== Pantothenate kinase 3 (Pank3) in Rattus norvegicus ==

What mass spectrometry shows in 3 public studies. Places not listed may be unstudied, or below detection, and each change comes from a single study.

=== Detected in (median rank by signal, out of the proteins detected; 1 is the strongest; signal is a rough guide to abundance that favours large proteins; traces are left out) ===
  oligodendrocyte precursor cells: #2200 of 3400 (1 study)
  INS-1E cells: #6300 of 10000 (1 study)

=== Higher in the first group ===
  hippocampus of 8.5-month-old male rats; NHE6 knockout vs wild type: 1.3-fold (n=7)

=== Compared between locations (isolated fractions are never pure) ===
  Rattus norvegicus INS-1E cells; cytoplasm vs total lysate: 1.8-fold higher (n=3)